== At5g23920 (MRO11.4) in Arabidopsis thaliana [Q9FF88] ==

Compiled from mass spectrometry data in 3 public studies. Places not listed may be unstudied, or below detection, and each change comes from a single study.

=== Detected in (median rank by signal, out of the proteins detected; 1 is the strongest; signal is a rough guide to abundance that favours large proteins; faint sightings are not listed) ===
seed [rank 2200 of 7800 (1 study)]
seedling [rank 3900 of 6800 (1 study)]

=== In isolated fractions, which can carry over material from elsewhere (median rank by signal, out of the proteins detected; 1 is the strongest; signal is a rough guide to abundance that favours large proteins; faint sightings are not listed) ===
seed, polysomes [rank 1500 of 5300 (1 study)]

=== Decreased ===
seeds of Arabidopsis thaliana accession Col-0 | imbibed (48 h) vs freshly harvested seeds, polysomal fraction | 4.7x (n=3)